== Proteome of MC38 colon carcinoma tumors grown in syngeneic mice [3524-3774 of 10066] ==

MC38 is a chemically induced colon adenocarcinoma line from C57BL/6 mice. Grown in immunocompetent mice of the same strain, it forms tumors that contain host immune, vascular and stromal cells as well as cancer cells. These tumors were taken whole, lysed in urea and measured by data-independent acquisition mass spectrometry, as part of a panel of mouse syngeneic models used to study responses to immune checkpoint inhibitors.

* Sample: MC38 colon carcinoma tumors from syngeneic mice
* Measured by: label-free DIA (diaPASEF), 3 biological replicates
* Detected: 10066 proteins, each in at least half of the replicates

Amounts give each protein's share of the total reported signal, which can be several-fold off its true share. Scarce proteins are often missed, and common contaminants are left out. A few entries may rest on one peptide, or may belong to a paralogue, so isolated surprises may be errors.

Gtf2b (Transcription initiation factor IIB): 31 ppm; Gtf2f1 (General transcription factor IIF subunit 1): 31 ppm; Myo5b (Unconventional myosin-Vb): 31 ppm; Lars2 (Probable leucine--tRNA ligase, mitochondrial): 31 ppm; Phax (Phosphorylated adapter RNA export protein): 31 ppm; Ttc1 (Tetratricopeptide repeat protein 1): 31 ppm; Exoc1 (Exocyst complex component 1): 31 ppm; Atp6v0a2 (V-type proton ATPase 116 kDa subunit a 2): 31 ppm; Kras (GTPase KRas): 31 ppm; Rp2 (Protein XRP2): 31 ppm; Pdf (Peptide deformylase, mitochondrial): 31 ppm; Cmc2 (COX assembly mitochondrial protein 2 homolog): 31 ppm; Dcaf7 (DDB1- and CUL4-associated factor 7): 31 ppm; Mrrf (Ribosome-recycling factor, mitochondrial): 31 ppm; Morc3 (MORC family CW-type zinc finger protein 3): 31 ppm; Myo18a (Unconventional myosin-XVIIIa): 31 ppm; Fads2 (Acyl-CoA 6-desaturase): 31 ppm; Dbt (Lipoamide acyltransferase component of branched-chain alpha-keto acid dehydrogenase complex, mitochondrial): 30 ppm; Otud4 (OTU domain-containing protein 4): 30 ppm; Lrrc20 (Leucine-rich repeat-containing protein 20): 30 ppm; Cip2a (Protein CIP2A): 30 ppm; Med17 (Mediator of RNA polymerase II transcription subunit 17): 30 ppm; Toe1 (Target of EGR1 protein 1): 30 ppm.
Cdk2ap1/Cdk2ap2 (Cyclin-dependent kinase 2-associated protein 1): 30 ppm; Cttnbp2nl (CTTNBP2 N-terminal-like protein): 30 ppm; Heatr5a (HEAT repeat-containing protein 5A): 30 ppm; Slc6a6 (Sodium- and chloride-dependent taurine transporter): 30 ppm; Mecp2 (Methyl-CpG-binding protein 2): 30 ppm; Uck1 (Uridine-cytidine kinase 1): 30 ppm; Kctd10 (BTB/POZ domain-containing adapter for CUL3-mediated RhoA degradation protein 3): 30 ppm; Sh2d3c (SH2 domain-containing protein 3C): 30 ppm; Cds2 (Phosphatidate cytidylyltransferase 2): 30 ppm; Atg4b (Cysteine protease ATG4B): 30 ppm; Bccip (BRCA2 and CDKN1A-interacting protein): 30 ppm; Dph2 (2-(3-amino-3-carboxypropyl)histidine synthase subunit 2): 30 ppm; Srrm1 (Serine/arginine repetitive matrix protein 1): 30 ppm; RtcA (RNA 3'-terminal phosphate cyclase): 30 ppm; Rab6b (Ras-related protein Rab-6B): 30 ppm; Dhrs13 (Dehydrogenase/reductase SDR family member 13): 30 ppm; Prickle1 (Prickle-like protein 1): 30 ppm; Agpat3 (1-acyl-sn-glycerol-3-phosphate acyltransferase gamma): 30 ppm; Glmn (Glomulin): 30 ppm; Slc25a30 (Kidney mitochondrial carrier protein 1): 30 ppm; Polr2g (DNA-directed RNA polymerase II subunit RPB7): 30 ppm; Golga5 (Golgin subfamily A member 5): 30 ppm; Tagln3 (Transgelin-3): 30 ppm.
Minpp1 (Multiple inositol polyphosphate phosphatase 1): 30 ppm; Dhx36 (ATP-dependent DNA/RNA helicase DHX36): 30 ppm; Tfam (Transcription factor A, mitochondrial): 30 ppm; Dennd4c (DENN domain-containing protein 4C): 30 ppm; Ifrd1 (Interferon-related developmental regulator 1): 30 ppm; Gramd1a (Protein Aster-A): 30 ppm; Cmas (N-acylneuraminate cytidylyltransferase): 30 ppm; Slc49a4 (Solute carrier family 49 member 4): 30 ppm; Tigar (Fructose-2,6-bisphosphatase TIGAR): 30 ppm; Eif2b2 (Translation initiation factor eIF2B subunit beta): 30 ppm; Pold2 (DNA polymerase delta subunit 2): 30 ppm; Mfsd5 (Molybdate-anion transporter): 30 ppm; Trim56 (E3 ubiquitin-protein ligase TRIM56): 30 ppm; Ankrd46 (Ankyrin repeat domain-containing protein 46): 30 ppm; Armcx3 (Armadillo repeat-containing X-linked protein 3): 30 ppm; Def6 (Differentially expressed in FDCP 6): 30 ppm; Slc33a1 (Acetyl-coenzyme A transporter 1): 30 ppm; Pakap (PALM2-AKAP2 fusion protein): 30 ppm; Akt2 (RAC-beta serine/threonine-protein kinase): 30 ppm; Pet117 (Protein PET117 homolog, mitochondrial): 30 ppm; Znf330 (Zinc finger protein 330): 30 ppm; Eng (Endoglin): 30 ppm; Slc22a16 (Solute carrier family 22 member 16): 30 ppm.
Col14a1 (Collagen alpha-1(XIV) chain): 30 ppm; Isy1 (Pre-mRNA-splicing factor ISY1 homolog): 30 ppm; Akr1b7 (Aldo-keto reductase family 1 member B7): 30 ppm; Thbs3 (Thrombospondin-3): 30 ppm; Dpysl3 (Dihydropyrimidinase-related protein 3): 30 ppm; Rabggtb (Geranylgeranyl transferase type-2 subunit beta): 30 ppm; Gnl2 (Nucleolar GTP-binding protein 2): 30 ppm; Plau (Urokinase-type plasminogen activator): 30 ppm; Aif1l (Allograft inflammatory factor 1-like): 30 ppm; Thoc3 (THO complex subunit 3): 30 ppm; Sqle (Squalene monooxygenase): 30 ppm; Gne (Bifunctional UDP-N-acetylglucosamine 2-epimerase/N-acetylmannosamine kinase): 30 ppm; Uba5 (Ubiquitin-like modifier-activating enzyme 5): 30 ppm; Fndc3a (Fibronectin type-III domain-containing protein 3A): 30 ppm; Atp2c1 (Calcium-transporting ATPase type 2C member 1): 30 ppm; Pnpla6 (Patatin-like phospholipase domain-containing protein 6): 30 ppm; Q8C3W1 (Uncharacterized protein C1orf198 homolog): 30 ppm; P3h3 (Prolyl 3-hydroxylase 3): 29 ppm; Smg8 (Nonsense-mediated mRNA decay factor SMG8): 29 ppm; Igkv6-17 (Immunoglobulin kappa chain variable 6-17): 29 ppm; Cog5 (Conserved oligomeric Golgi complex subunit 5): 29 ppm; Itih4 (Inter alpha-trypsin inhibitor, heavy chain 4): 29 ppm; Crocc (Rootletin): 29 ppm.
Commd7 (COMM domain-containing protein 7): 29 ppm; Zfp36l2 (mRNA decay activator protein ZFP36L2): 29 ppm; Lpgat1 (Acyl-CoA:lysophosphatidylglycerol acyltransferase 1): 29 ppm; Coq4 (Ubiquinone biosynthesis protein COQ4 homolog, mitochondrial): 29 ppm; Acsl5 (Long-chain-fatty-acid--CoA ligase 5): 29 ppm; Mtmr2 (Phosphatidylinositol-3,5-bisphosphate 3-phosphatase MTMR2): 29 ppm; Serpinf2 (Alpha-2-antiplasmin): 29 ppm; Rragc (Ras-related GTP-binding protein C): 29 ppm; Hbs1l (HBS1-like protein): 29 ppm; Mccc1 (Methylcrotonoyl-CoA carboxylase subunit alpha, mitochondrial): 29 ppm; Rbm42 (RNA-binding protein 42): 29 ppm; Cks1b (Cyclin-dependent kinases regulatory subunit 1): 29 ppm; Map2k2 (Dual specificity mitogen-activated protein kinase kinase 2): 29 ppm; Saraf (Store-operated calcium entry-associated regulatory factor): 29 ppm; Erc1 (ELKS/Rab6-interacting/CAST family member 1): 29 ppm; Rbm5 (RNA-binding protein 5): 29 ppm; Mrpl10 (Large ribosomal subunit protein uL10m): 29 ppm; Wipi1 (WD repeat domain phosphoinositide-interacting protein 1): 29 ppm; Btrc (F-box/WD repeat-containing protein 1A): 29 ppm; Chtop (Chromatin target of PRMT1 protein): 29 ppm; Uhrf2 (E3 ubiquitin-protein ligase UHRF2): 29 ppm; Med12l (Mediator of RNA polymerase II transcription subunit 12-like protein): 29 ppm; Pml (Protein PML): 29 ppm.
Ivd (Isovaleryl-CoA dehydrogenase, mitochondrial): 29 ppm; Mettl9 (Protein-L-histidine N-pros-methyltransferase): 29 ppm; Hdhd5 (Haloacid dehalogenase-like hydrolase domain-containing 5): 29 ppm; Kyat3 (Kynurenine--oxoglutarate transaminase 3): 29 ppm; C1d (Nuclear nucleic acid-binding protein C1D): 29 ppm; Hsd3b7 (3 beta-hydroxysteroid dehydrogenase type 7): 29 ppm; Rap2b (Ras-related protein Rap-2b): 29 ppm; Afg3l1 (Mitochondrial inner membrane m-AAA protease component AFG3L1): 29 ppm; Rpusd4 (Pseudouridylate synthase RPUSD4, mitochondrial): 29 ppm; Fhip2a (FHF complex subunit HOOK interacting protein 2A): 29 ppm; Q8WUR0 (Protein C19orf12 homolog): 29 ppm; Dcaf10 (DDB1- and CUL4-associated factor 10): 29 ppm; Cc2d1a (Coiled-coil and C2 domain-containing protein 1A): 29 ppm; Dhx30 (ATP-dependent RNA helicase DHX30): 29 ppm; Egln1 (Egl nine homolog 1): 29 ppm; Tor3a (Torsin-3A): 29 ppm; Pcyt2 (Ethanolamine-phosphate cytidylyltransferase): 29 ppm; Ppp4r3a (Serine/threonine-protein phosphatase 4 regulatory subunit 3A): 29 ppm; Fmnl2 (Formin-like protein 2): 29 ppm; Slc31a1 (High affinity copper uptake protein 1): 29 ppm; Cisd3 (CDGSH iron-sulfur domain-containing protein 3, mitochondrial): 29 ppm; Mndal (Myeloid cell nuclear differentiation antigen-like protein): 29 ppm; Ddx31 (ATP-dependent DNA helicase DDX31): 29 ppm.
Sord (Sorbitol dehydrogenase): 29 ppm; Ring1 (E3 ubiquitin-protein ligase RING1): 29 ppm; Rpp40 (Ribonuclease P protein subunit p40): 29 ppm; Rmdn1 (Regulator of microtubule dynamics protein 1): 29 ppm; Tinagl1 (Tubulointerstitial nephritis antigen-like): 29 ppm; Tgfbr1 (TGF-beta receptor type-1): 29 ppm; Heatr6 (HEAT repeat-containing protein 6): 29 ppm; Cog7 (Conserved oligomeric Golgi complex subunit 7): 29 ppm; Timm29 (Mitochondrial import inner membrane translocase subunit Tim29): 29 ppm; Tdrkh (Tudor and KH domain-containing protein): 29 ppm; Rnf40 (E3 ubiquitin-protein ligase BRE1B): 29 ppm; Nfic (Nuclear factor 1 C-type): 29 ppm; Ptk2 (Focal adhesion kinase 1): 29 ppm; Oasl1 (2'-5'-oligoadenylate synthase-like protein 1): 29 ppm; Map3k5 (Mitogen-activated protein kinase kinase kinase 5): 29 ppm; Slc39a11 (Zinc transporter ZIP11): 29 ppm; Iws1 (Protein IWS1 homolog): 29 ppm; Dvl2 (Segment polarity protein dishevelled homolog DVL-2): 29 ppm; Lrrfip2 (Leucine-rich repeat flightless-interacting protein 2): 29 ppm; Pea15 (Astrocytic phosphoprotein PEA-15): 29 ppm; Nmd3 (60S ribosomal export protein NMD3): 28 ppm; Trps1 (Zinc finger transcription factor Trps1): 28 ppm; Grn (Progranulin): 28 ppm.
Map3k20 (Mitogen-activated protein kinase kinase kinase 20): 28 ppm; Timmdc1 (Complex I assembly factor TIMMDC1, mitochondrial): 28 ppm; Fastkd2 (FAST kinase domain-containing protein 2, mitochondrial): 28 ppm; Arhgef25 (Rho guanine nucleotide exchange factor 25): 28 ppm; Atad2 (ATPase family AAA domain-containing protein 2): 28 ppm; Spout1 (28S rRNA (uridine-N(3))-methyltransferase): 28 ppm; Rrp8 (Ribosomal RNA-processing protein 8): 28 ppm; Syne3 (Nesprin-3): 28 ppm; Adissp (Adipose-secreted signaling protein): 28 ppm; Mtmr3 (Phosphatidylinositol-3,5-bisphosphate 3-phosphatase MTMR3): 28 ppm; Shc1 (SHC-transforming protein 1): 28 ppm; Pcid2 (PCI domain-containing protein 2): 28 ppm; Acad10 (Acyl-CoA dehydrogenase family member 10): 28 ppm; Ext2 (Exostosin-2): 28 ppm; Anapc5 (Anaphase-promoting complex subunit 5): 28 ppm; Obsl1 (Obscurin-like protein 1): 28 ppm; Cabs1 (Calcium-binding and spermatid-specific protein 1): 28 ppm; Elp4 (Elongator complex protein 4): 28 ppm; Usp15 (Ubiquitin carboxyl-terminal hydrolase 15): 28 ppm; Ppp2r5a (Serine/threonine-protein phosphatase 2A 56 kDa regulatory subunit alpha isoform): 28 ppm; Nudcd3 (NudC domain-containing protein 3): 28 ppm; Abcc4 (ATP-binding cassette sub-family C member 4): 28 ppm; Fcho2 (F-BAR domain only protein 2): 28 ppm.
Klhdc4 (Kelch domain-containing protein 4): 28 ppm; Fkbp7 (Peptidyl-prolyl cis-trans isomerase FKBP7): 28 ppm; Nfs1 (Cysteine desulfurase): 28 ppm; Stim2 (Stromal interaction molecule 2): 28 ppm; Ppfia2 (Liprin-alpha-2): 28 ppm; Stard3nl (STARD3 N-terminal-like protein): 28 ppm; Parl (Presenilin-associated rhomboid-like protein, mitochondrial): 28 ppm; Naa25 (N-alpha-acetyltransferase 25, NatB auxiliary subunit): 28 ppm; Lemd3 (Inner nuclear membrane protein Man1): 28 ppm; Ptp4a2 (Protein tyrosine phosphatase type IVA 2): 28 ppm; Dguok (Deoxyguanosine kinase, mitochondrial): 28 ppm; Rce1 (CAAX prenyl protease 2): 28 ppm; Ddx52 (Probable ATP-dependent RNA helicase DDX52): 28 ppm; Gmfb (Glia maturation factor beta): 28 ppm; Vps4a (Vacuolar protein sorting-associated protein 4A): 28 ppm; Rwdd1 (RWD domain-containing protein 1): 28 ppm; Phc2 (Polyhomeotic-like protein 2): 28 ppm; Maged1 (Melanoma-associated antigen D1): 28 ppm; Meak7 (MTOR-associated protein MEAK7): 28 ppm; B3gnt3 (N-acetyllactosaminide beta-1,3-N-acetylglucosaminyltransferase 3): 28 ppm; Rwdd4 (RWD domain-containing protein 4): 28 ppm; Camp (Cathelicidin antimicrobial peptide): 28 ppm; Arl6ip1 (ADP-ribosylation factor-like protein 6-interacting protein 1): 28 ppm.
Vps39 (Vam6/Vps39-like protein): 28 ppm; Hook3 (Protein Hook homolog 3): 28 ppm; Snx7 (Sorting nexin-7): 28 ppm; Akr1e2 (1,5-anhydro-D-fructose reductase): 28 ppm; Aak1 (AP2-associated protein kinase 1): 28 ppm; Ca1 (Carbonic anhydrase 1): 28 ppm; Hsd17b7 (3-keto-steroid reductase/17-beta-hydroxysteroid dehydrogenase 7): 27 ppm; Dmac2 (Distal membrane-arm assembly complex protein 2): 27 ppm; Ngdn (Neuroguidin): 27 ppm; Ifi205a (Interferon-activable protein 205-A): 27 ppm; Utp14a (U3 small nucleolar RNA-associated protein 14 homolog A): 27 ppm; Selenbp1 (Methanethiol oxidase): 27 ppm; Plpp1 (Phospholipid phosphatase 1): 27 ppm; Tmem168 (Transmembrane protein 168): 27 ppm; Ccr1 (C-C chemokine receptor type 1): 27 ppm; Nt5dc1 (5'-nucleotidase domain-containing protein 1): 27 ppm; Clip2 (CAP-Gly domain-containing linker protein 2): 27 ppm; Dtd1 (D-aminoacyl-tRNA deacylase 1): 27 ppm; Mcrip1 (Mapk-regulated corepressor-interacting protein 1): 27 ppm; Slc35e1 (Solute carrier family 35 member E1): 27 ppm; Jtb (Protein JTB): 27 ppm; Hspa12b (Heat shock 70 kDa protein 12B): 27 ppm; Tgfbr2 (TGF-beta receptor type-2): 27 ppm.
Fzd2 (Frizzled-2): 27 ppm; Mafg (Transcription factor MafG): 27 ppm; Prkab2 (5'-AMP-activated protein kinase subunit beta-2): 27 ppm; Cd99 (CD99 antigen): 27 ppm; Trmt6 (tRNA (adenine(58)-N(1))-methyltransferase non-catalytic subunit TRM6): 27 ppm; Rnf114 (E3 ubiquitin-protein ligase RNF114): 27 ppm; Ctu2 (Cytoplasmic tRNA 2-thiolation protein 2): 27 ppm; Tmem131 (Transmembrane protein 131): 27 ppm; Rrp15 (RRP15-like protein): 27 ppm; Map3k4 (Mitogen-activated protein kinase kinase kinase 4): 27 ppm; Ppt2 (Lysosomal thioesterase PPT2): 27 ppm; Ddx11 (ATP-dependent DNA helicase DDX11): 27 ppm; Cask (Peripheral plasma membrane protein CASK): 27 ppm; Ctdnep1 (CTD nuclear envelope phosphatase 1): 27 ppm; Gmds (GDP-mannose 4,6 dehydratase): 27 ppm; Cpsf4 (Cleavage and polyadenylation specificity factor subunit 4): 27 ppm; Znf638 (Zinc finger protein 638): 27 ppm; Gtf2e2 (General transcription factor IIE subunit 2): 27 ppm; Nop53 (Ribosome biogenesis protein NOP53): 27 ppm; Bub1b (Mitotic checkpoint serine/threonine-protein kinase BUB1 beta): 27 ppm; Clp1 (Polyribonucleotide 5'-hydroxyl-kinase Clp1): 27 ppm.